== Danio rerio flot2a (Flotillin-2a) ==

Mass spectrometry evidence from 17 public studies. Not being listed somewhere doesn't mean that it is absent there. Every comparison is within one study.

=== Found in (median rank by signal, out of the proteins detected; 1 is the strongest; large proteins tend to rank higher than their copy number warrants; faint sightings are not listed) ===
- retina [#86 of 1300 (1 study)]
- brain [#81 of 800 (1 study)]
- larva [#160 of 1300 (3 studies, 100 to 320)]
- larval trunk [#360 of 5700 (1 study)]
- endothelial cells [#230 of 2000 (1 study)]
- atrium [#530 of 5300 (1 study)]
- ventricle [#640 of 5000 (1 study)]
- sperm [#730 of 4700 (1 study)]
- liver [#770 of 5200 (1 study)]
- testis [#360 of 1100 (1 study)]
- embryo [#450 of 1500 (3 studies, 230 to 550)]
- heart atrium [#330 of 830 (1 study)]
- eye [#640 of 2700 (1 study)]
- PAC2 cells [#1200 of 6400 (1 study)]

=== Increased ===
- zebrafish PAC2 embryonic cell line cultured cells | day 28 (late stationary phase) vs day 4 (early exponential phase) | 4.3-fold (n=3)
- zebrafish PAC2 embryonic cell line cultured cells | day 18 (early stationary phase) vs day 7 (mid-exponential phase) | 2.2-fold (n=3)